== Clic3 (Chloride intracellular channel 3), Rattus norvegicus ==

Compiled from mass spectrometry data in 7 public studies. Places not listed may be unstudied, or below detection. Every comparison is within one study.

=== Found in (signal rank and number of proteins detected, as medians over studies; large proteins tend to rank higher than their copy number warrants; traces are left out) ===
• lung	no. 530 of 7600 (2 studies, 290 to 780)
• kidney tubules	no. 2000 of 5900 (1 study)
• glomerulus	no. 2000 of 6200 (1 study)
• prostate	no. 1700 of 3900 (1 study)
• right atrium	no. 2600 of 5700 (1 study)
• left atrium	no. 3100 of 5600 (1 study)
• kidney	no. 4500 of 7600 (2 studies, 4400 to 4600)

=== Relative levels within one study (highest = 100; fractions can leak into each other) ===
• right atrium 100, left atrium 93, right ventricle 10
• lung 100, kidney 6, testis 6

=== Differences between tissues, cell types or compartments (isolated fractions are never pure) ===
• lung vs kidney [Rattus norvegicus]: 14× higher (n=4)
• right atrium vs right ventricle [heart tissue of rats]: 9.9× higher (n=3)